Title: Bos taurus PENK (Proenkephalin-A)

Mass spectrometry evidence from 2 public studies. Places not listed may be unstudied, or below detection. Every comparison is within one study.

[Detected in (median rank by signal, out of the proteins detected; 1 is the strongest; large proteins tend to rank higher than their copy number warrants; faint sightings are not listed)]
  arcuate nucleus | #520 of 4300 (1 study)

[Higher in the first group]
  TNFα/IL-6/sIL-6R cytokines vs untreated [culture medium of knee articular cartilage explants from 1-2-week-old calves]: 3.6× (n=3)
  mechanical injury vs uninjured [culture medium of knee articular cartilage explants from 1-2-week-old calves]: 10× (n=3)
  injury plus cytokines vs untreated [culture medium of knee articular cartilage explants from 1-2-week-old calves]: 34× (n=3)

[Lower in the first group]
  dexamethasone vs none, both with injury plus cytokines [culture medium of knee articular cartilage explants from 1-2-week-old calves]: 3× (n=3)